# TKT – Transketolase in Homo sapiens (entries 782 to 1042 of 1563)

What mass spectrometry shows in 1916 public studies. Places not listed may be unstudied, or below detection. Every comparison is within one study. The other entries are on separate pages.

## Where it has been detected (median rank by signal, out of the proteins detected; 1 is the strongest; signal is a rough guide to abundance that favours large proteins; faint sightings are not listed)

• H460 cells: #260 of 4800 (2 studies, 51 to 470)
• iPSC-derived midbrain progenitor cells: #310 of 6700 (1 study)
• spinal cord: #110 of 820 (1 study)
• HPB-ALL cells: #220 of 3200 (1 study)
• Huh7 cells (Homo sapiens with Zika virus): #160 of 1800 (1 study)
• dorsal subventricular zone: #110 of 770 (1 study)
• blastocyst: #300 of 5800 (1 study)
• liver: #270 of 4700 (21 studies, middle half 230 to 380)
• breast cell lines: #190 of 2300 (1 study)
• NCM460 cells: #150 of 1300 (1 study)
• fibroblastic foci: #180 of 2000 (2 studies, 140 to 220)
• frontal lobe: #220 of 3000 (1 study)
• neural retina: #120 of 810 (1 study)
• temporal cortex: #290 of 4800 (2 studies, 280 to 300)
• surgical drain fluid: #170 of 1700 (1 study)
• medulla oblongata: #230 of 2900 (1 study)
• cortex-derived Silk-Ovarioids: #100 of 580 (1 study)
• C1R cells: #200 of 2200 (1 study)
• synovial fibroblasts: #200 of 2200 (3 studies, 92 to 210)
• placental villi (Homo sapiens with Zika virus): #240 of 3200 (1 study)
• IMR-32 cells: #240 of 3200 (1 study)
• ovary: #260 of 3600 (2 studies, 140 to 390)
• platelets: #240 of 3100 (7 studies, 79 to 360)
• left atrium: #320 of 5300 (1 study)
• placental villi: #250 of 3200 (1 study)
• prefrontal cortex: #180 of 1600 (3 studies, 30 to 210)
• thyroid: #190 of 1900 (3 studies, 120 to 320)
• femoral artery: #270 of 3600 (1 study)
• prostate tumor xenograft: #170 of 1500 (1 study)
• gastric tumor tissue: #170 of 1500 (1 study)
• motor cortex: #250 of 3000 (1 study)
• tubulointerstitium: #160 of 1300 (1 study)
• intestine: #220 of 2400 (2 studies, 52 to 400)
• right atrium: #330 of 5200 (2 studies, 300 to 370)
• hepatocyte spheroids: #260 of 3200 (3 studies, 170 to 290)
• myotubes: #230 of 2500 (3 studies, 71 to 610)
• Huh7 cells (Homo sapiens with Poliovirus): #200 of 1800 (1 study)
• iPSC-derived cardiomyocytes: #320 of 4600 (8 studies, middle half 280 to 530)
• mural thrombus: #200 of 1700 (1 study)
• occipital cortex: #290 of 3800 (1 study)
• medial ganglionic eminence: #130 of 760 (1 study)
• JJN-3 cells: #440 of 8400 (1 study)
• C-33 A cells: #180 of 1400 (1 study)
• brain parenchyma: #120 of 570 (1 study)
• parietal cortex: #300 of 3700 (1 study)
• lateral ganglionic eminence: #140 of 770 (1 study)
• medulla-derived Silk-Ovarioids: #120 of 580 (1 study)
• ileal surface epithelium: #160 of 1100 (1 study)
• tear fluid: #230 of 2100 (8 studies, middle half 160 to 300)
• mature scar: #190 of 1400 (1 study)
• uterosacral ligament: #150 of 870 (1 study)
• prostate cancer cells: #340 of 4500 (4 studies, 150 to 550)
• small intestine epithelium: #150 of 890 (1 study)
• trigeminal ganglion: #240 of 2300 (1 study)
• aortic valve: #320 of 3800 (1 study)
• reticulocytes: #180 of 1200 (1 study)
• temporal lobe: #320 of 3800 (1 study)
• OV231 cells: #450 of 7200 (1 study)
• dental calculus (microbial community with Homo sapiens): #50 of 90 (2 studies, 36 to 65)
• epidermal keratinocytes: #290 of 2900 (3 studies, 57 to 410)
• 2-cell embryo: #420 of 6100 (1 study)
• germinal vesicle oocytes: #420 of 6000 (1 study)
• skeletal muscle organoids: #170 of 920 (1 study)
• WM989-A6-G3 cells: #95 of 280 (1 study)
• kidney cortex: #320 of 3100 (3 studies, 110 to 990)
• mammary xenograft tumor (Homo sapiens with Mus musculus): #510 of 8100 (1 study)
• duodenum: #210 of 1300 (2 studies, 190 to 230)
• glomeruli: #200 of 1200 (4 studies, 110 to 330)
• jejunal mucosa: #460 of 6400 (1 study)
• hepatocytes: #340 of 3500 (7 studies, 210 to 570)
• Flp-In T-REx 293 cells: #530 of 8300 (1 study)
• glomerulus: #240 of 1600 (6 studies, 130 to 340)
• maternal-fetal contact region: #200 of 1200 (1 study)
• lens capsule: #150 of 680 (2 studies, 42 to 270)
• Huh7 cells (Homo sapiens with Dengue virus): #260 of 1800 (1 study)
• dermis: #290 of 2300 (3 studies, 170 to 290)
• HSC-6 cells: #340 of 3200 (1 study)
• teratoma: #350 of 3400 (1 study)
• gastric tumor tissue immune cells: #240 of 1600 (1 study)
• epiretinal membrane: #210 of 1200 (1 study)
• red blood cells: #130 of 480 (8 studies, middle half 120 to 170)
• tear fluid and conjunctival cells: #200 of 1100 (1 study)
• skin epidermis: #94 of 240 (1 study)
• primary hepatocytes: #430 of 4900 (3 studies, 290 to 520)
• iPSC-derived cardioids: #420 of 4600 (1 study)
• brain capillary: #120 of 390 (1 study)
• liver perfusate: #82 of 170 (1 study)
• anus: #320 of 2600 (1 study)
• T-ALL cells: #440 of 4800 (2 studies, 43 to 830)
• MFM223 and MDA-MB-231 cells: #530 of 6900 (1 study)
• nasal mucosa: #310 of 2400 (2 studies, 130 to 490)
• seminal vesicle: #270 of 1800 (1 study)
• cerebral arteries: #130 of 430 (1 study)
• adipose-derived stem cells: #360 of 3100 (1 study)
• coronary artery: #200 of 880 (1 study)
• bile: #300 of 2000 (2 studies, 250 to 350)
• vertebral bone: #130 of 360 (1 study)
• abdominal aorta: #160 of 600 (1 study)
• umbilical artery: #150 of 500 (1 study)
• Huh-7 Lunet cells: #360 of 2700 (1 study)
• dental plaque (microbial community with Homo sapiens): #350 of 2500 (1 study)
• breast milk: #150 of 460 (1 study)
• SU-DIPGXIII cells: #360 of 2600 (1 study)
• cerebrospinal fluid (Homo sapiens with Streptococcus pneumoniae): #91 of 160 (1 study)
• HCT-15 cells: #550 of 5900 (2 studies, 74 to 1000)
• aqueous humor: #200 of 740 (6 studies, 120 to 320)
• NCI-H929 cells: #670 of 8500 (1 study)
• bile duct: #380 of 2800 (2 studies, 110 to 660)
• blood platelets: #380 of 2600 (4 studies, 240 to 430)
• muscle-tendon tissue: #420 of 3000 (1 study)
• appendix: #350 of 2000 (1 study)
• SCC-25 cells: #440 of 3300 (1 study)
• oocytes: #340 of 1900 (1 study)
• blood: #250 of 950 (3 studies, 220 to 660)
• iPSC-derived skeletal muscle cells: #270 of 1200 (1 study)
• feces (microbial community with Homo sapiens): #320 of 1600 (1 study)
• gastric tumor stroma: #320 of 1500 (1 study)
• OSU-CLL cells: #240 of 840 (1 study)
• intracellular in epithelial cells (Pseudomonas aeruginosa with Homo sapiens): #560 of 4200 (1 study)
• bone marrow reticulocytes: #360 of 1700 (1 study)
• jejunal enterocytes: #680 of 6200 (1 study)
• chorionic villi: #290 of 1100 (2 studies, 130 to 460)
• left atrial appendage: #410 of 2200 (1 study)
• dental pulp: #260 of 870 (1 study)
• decidua: #400 of 1900 (1 study)
• cerebrospinal fluid: #280 of 930 (6 studies, 55 to 740)
• cardiac microtissue: #530 of 3300 (1 study)
• sperm: #580 of 3800 (6 studies, 360 to 1200)
• outer annulus fibrosus: #370 of 1500 (1 study)
• stem cell-derived islets: #650 of 4700 (1 study)
• N/TERT-1 keratinocytes: #820 of 6900 (1 study)
• amniotic fluid cells: #420 of 1800 (3 studies, 310 to 480)
• intervertebral disc (Homo sapiens with Mycobacterium tuberculosis): #380 of 1400 (1 study)
• blood plasma: #290 of 840 (7 studies, 190 to 640)
• peripheral nerve: #220 of 450 (1 study)
• articular cartilage: #260 of 630 (3 studies, 110 to 600)
• inner limiting membrane: #270 of 670 (1 study)
• intracranial artery: #210 of 420 (1 study)
• differentiated SH-SY5Y cells: #380 of 1300 (1 study)
• inner foreskin: #260 of 580 (1 study)
• follicular fluid: #340 of 980 (1 study)
• RH36 cells: #740 of 4300 (1 study)
• outer foreskin: #280 of 600 (1 study)
• right ventricle myocardium: #600 of 2600 (1 study)
• PEO1 cells: #930 of 6300 (1 study)
• sweat: #360 of 920 (2 studies, 350 to 360)
• NP/inner annulus fibrosus: #370 of 990 (1 study)
• myocardium: #630 of 2800 (1 study)
• vagina (microbial community with Homo sapiens): #270 of 520 (1 study)
• interventricular septum: #910 of 5400 (1 study)
• left ventricle: #870 of 5000 (5 studies, 540 to 1300)
• blood serum: #260 of 450 (5 studies, 240 to 360)
• stool: #240 of 370 (1 study)
• embryo: #440 of 1200 (1 study)
• synovial fluid: #250 of 400 (2 studies, 210 to 300)
• 1411H cells: #590 of 2100 (1 study)
• inner annulus fibrosus: #400 of 970 (1 study)
• vestibular schwannoma: #310 of 530 (1 study)
• left ventricle myocardium: #710 of 2700 (2 studies, 670 to 750)
• amnion: #630 of 2100 (1 study)
• cardiac organoids: #1000 of 5200 (2 studies, 710 to 1300)
• right atrial appendage: #940 of 3900 (1 study)
• intervertebral disc: #590 of 1400 (1 study)
• vitreous humor: #370 of 560 (3 studies, 140 to 420)
• HBLAK cells: #810 of 2400 (1 study)
• SaOS-2 cells: #1200 of 5400 (2 studies, 40 to 2400)
• urine: #650 of 1500 (7 studies, 220 to 1300)
• HEK293A cells: #1100 of 4400 (1 study)
• skeletal muscle fibers: #850 of 2400 (3 studies, 610 to 1500)
• semen: #470 of 720 (1 study)
• heart: #1000 of 3500 (4 studies, 810 to 1300)
• heart left ventricle: #1000 of 3100 (5 studies, 690 to 1100)
• nucleus pulposus: #560 of 830 (1 study)
• 451Lu cells: #1300 of 4000 (1 study)
• premotor cortex: #1300 of 3700 (1 study)
• skeletal muscle: #1400 of 3100 (8 studies, middle half 890 to 2200)
• occipital artery: #1900 of 4200 (1 study)
• temporal artery: #2000 of 4200 (1 study)
• soleus muscle: #2200 of 4700 (2 studies, 1600 to 2800)
• LM2 cells: #3900 of 7400 (1 study)

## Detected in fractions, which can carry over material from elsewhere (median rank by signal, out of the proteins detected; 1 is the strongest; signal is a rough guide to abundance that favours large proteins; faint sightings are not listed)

• pancreatic ductal adenocarcinoma cells, secretome: #6 of 3100 (1 study)
• MHCCLM3 cells, extracellular vesicles: #5 of 1500 (1 study)
• SUIT-2 cells, culture medium: #6 of 1900 (1 study)
• neutrophils, cytosol: #5 of 980 (2 studies, 3 to 7)
• lung cancer cell lines, culture medium: #11 of 4100 (1 study)
• OE21 cells, culture medium: #7 of 1200 (1 study)
• JEG-3 cells, extracellular vesicles (Homo sapiens with Zika virus): #9 of 1600 (1 study)
• spinal microtissues, culture medium: #7 of 830 (1 study)
• LS1034 cells, culture medium: #20 of 5700 (1 study)
• A549 cells, culture medium: #10 of 1400 (3 studies, 3 to 35)
• retina, lysis buffer extract: #20 of 4400 (1 study)
• MHCC97L cells, culture medium: #10 of 1100 (1 study)
• brain microvascular endothelial cells, culture medium: #13 of 1700 (1 study)
• U937 cells, culture medium: #16 of 2100 (1 study)
• fibroblasts, cytosol (Homo sapiens with Murine respirovirus): #28 of 5900 (1 study)
• colorectal cancer cell lines, culture medium: #25 of 4100 (1 study)
• DiFi cells, supermeres: #13 of 1100 (2 studies, 2 to 24)
• fibroblasts, cytosol: #31 of 6100 (1 study)
• pancreatic cancer cell lines, culture medium: #22 of 2900 (2 studies, 22 to 23)
• HCT116 cells, culture medium: #22 of 2400 (2 studies, 21 to 22)
• neutrophils, neutrophil extracellular traps: #10 of 400 (2 studies, 9 to 10)
• PLB-985 cells, extracellular vesicles (Homo sapiens with Aspergillus fumigatus): #19 of 1500 (1 study)
• PLB-985 cells, extracellular vesicles: #19 of 1500 (1 study)
• LoVo cells, culture medium: #24 of 2100 (1 study)
• glioblastoma cells, culture medium: #26 of 2300 (2 studies, 22 to 29)
• induced pluripotent stem cells, culture medium: #22 of 1600 (1 study)
• HT-29 cells, culture medium: #26 of 2200 (1 study)
• A431 cells, culture medium: #19 of 1100 (1 study)
• HCT116 cells, cytoplasm: #31 of 3000 (2 studies, 21 to 41)
• lung microvascular endothelial cells, culture medium: #10 of 300 (1 study)
• SiHa cells, cytoplasm: #28 of 2200 (1 study)
• A549 cells, cytosol (Homo sapiens with Influenza A virus): #10 of 240 (1 study)
• OMM2.5 cells, extracellular vesicles: #26 of 1600 (1 study)
• MHCC97L cells, extracellular vesicles: #25 of 1500 (1 study)
• Brodmann area 39 cortex, sarkosyl-insoluble fraction: #23 of 1200 (1 study)
• HT-29 cells, extracellular vesicles: #32 of 2300 (1 study)
• MIA PaCa-2 cells, soluble fraction: #30 of 2000 (1 study)
• H3255 cells, culture medium: #21 of 840 (1 study)
• JEG-3 cells, extracellular vesicles: #30 of 1600 (1 study)
• HNSCC cell lines, culture medium: #41 of 3000 (1 study)
• spinal cord, synaptoneurosomes: #56 of 5500 (1 study)
• pancreatic cancer cell lines, cell surface: #45 of 3600 (1 study)
• BEAS-2B cells, cytoplasm: #47 of 3800 (1 study)
• breast cancer cell lines, culture medium: #29 of 1500 (1 study)
• COLO 205 cells, culture medium: #36 of 2200 (1 study)
• foreskin fibroblasts, cytoplasm: #60 of 5900 (1 study)
• MDA-MB-231 cells, culture medium: #39 of 2300 (4 studies, 26 to 72)
• circulating angiogenic cells, culture medium: #27 of 1100 (1 study)
• Man-13 embryonic stem cells, culture medium: #39 of 2300 (1 study)
• A549 cells, cytosol: #12 of 210 (1 study)
• MDA-MB-468 cells, culture medium: #41 of 2400 (1 study)
• MDA-MB-231 cells, cytosol: #54 of 4200 (1 study)
• KM12L4a cells, culture medium: #44 of 2700 (1 study)
• retina, RIPA buffer extract: #57 of 4600 (1 study)
• HL-60 cells, culture medium: #9 of 110 (1 study)
• HEK293F cells, cytoplasm: #66 of 5700 (1 study)
• 3D bone model, culture medium: #43 of 2300 (1 study)
• frontal cortex, high-speed pellet: #30 of 1100 (1 study)
• H1975 cells, culture medium: #32 of 1200 (1 study)
• HepaRG cells, culture medium: #24 of 640 (1 study)
• H1703 cells, culture medium: #32 of 1100 (1 study)
• fetal cortex cerebroids, cellular CHAPS-soluble fraction: #51 of 2700 (1 study)
• kidney organoids, cellular fraction: #63 of 4100 (1 study)
• HCC4018 cells, culture medium: #38 of 1500 (1 study)
• brain microvascular endothelial cells, extracellular vesicles: #39 of 1500 (3 studies, 34 to 240)
• MEG-01 cells, secretome: #49 of 2300 (1 study)
• LoVo cells, extracellular vesicles: #45 of 2000 (1 study)
• MDA-MB-231 cells, sheddome supernatant: #46 of 2100 (1 study)
• hTERT-RPE1 cells, culture medium: #24 of 540 (1 study)
• neutrophils, culture medium: #7 of 45 (1 study)
• iPSC-derived motor neurons, synaptosomes: #61 of 3300 (1 study)
• cingulate gyrus, sarkosyl-insoluble fraction: #35 of 1100 (1 study)
• Caco-2 cells, culture medium: #48 of 2100 (2 studies, 42 to 55)
• BxPC-3 cells, culture medium: #55 of 2600 (1 study)
• HEK293 cells, culture medium: #48 of 1900 (2 studies, 43 to 53)
• IMR-90 cells, soluble fraction: #94 of 7100 (1 study)
• hippocampus, lysis buffer extract: #74 of 4300 (1 study)
• endometrial stromal cells, culture medium: #28 of 620 (1 study)
• HPDE cells, culture medium: #51 of 2000 (1 study)
• angular gyrus, sarkosyl-insoluble fraction: #100 of 7500 (1 study)
• cancer-associated myofibroblasts, culture medium: #38 of 1000 (1 study)